**Flad1 (FAD synthase), Rattus norvegicus**

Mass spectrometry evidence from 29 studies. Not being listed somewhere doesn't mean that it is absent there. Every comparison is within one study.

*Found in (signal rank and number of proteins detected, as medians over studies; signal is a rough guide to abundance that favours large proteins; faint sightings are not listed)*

• right ventricle [rank 1400 of 5300 (1 study)]
• left ventricle [rank 1400 of 5400 (1 study)]
• right atrium [rank 1700 of 5700 (1 study)]
• left atrium [rank 1700 of 5600 (1 study)]
• frontal cortex [rank 1900 of 6700 (1 study)]
• heart left ventricle [rank 1500 of 3300 (2 studies, 1100 to 1900)]
• spinal cord [rank 2200 of 6700 (2 studies, 730 to 3800)]
• NR8383 cells [rank 2200 of 6000 (1 study)]
• heart [rank 2000 of 4600 (3 studies, 1500 to 2600)]
• neurointermediate lobe of pituitary [rank 2800 of 7400 (2 studies, 2100 to 3600)]
• kidney [rank 2800 of 6500 (2 studies, 2100 to 3500)]
• kidney tubules [rank 2700 of 5900 (1 study)]
• hippocampus [rank 2900 of 6800 (4 studies, 2500 to 3100)]
• INS-1E cells [rank 3600 of 10000 (1 study)]
• cardiac fibroblasts [rank 1900 of 2800 (1 study)]
• cardiomyocytes [rank 2500 of 4200 (2 studies, 1700 to 3300)]
• neocortex [rank 2200 of 3300 (1 study)]
• liver [rank 2500 of 4100 (3 studies, 2000 to 2800)]
• cerebellar white matter [rank 3000 of 4900 (1 study)]
• medial prefrontal cortex [rank 3000 of 4500 (1 study)]
• cultured neuronal cells [rank 3600 of 6300 (1 study)]
• glomerulus [rank 3500 of 6200 (1 study)]
• cerebellum molecular layer [rank 3400 of 5100 (1 study)]

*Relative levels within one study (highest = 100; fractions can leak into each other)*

• fractions of INS-1E cells: cytoplasm 100, membranes 70, whole 61, nucleus 15

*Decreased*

• neonatal rat ventricular myocytes in culture; Tbx18 transduction vs GFP transduction: 1.5-fold (n=5)

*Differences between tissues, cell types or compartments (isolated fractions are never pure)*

• Rattus norvegicus INS-1E cells; nucleus vs total lysate: 4.4-fold lower (n=3)
• heart tissue of rats; left atrium vs left ventricle: 1.5-fold lower (n=3)
• heart tissue of rats; right atrium vs right ventricle: 1.5-fold lower (n=3)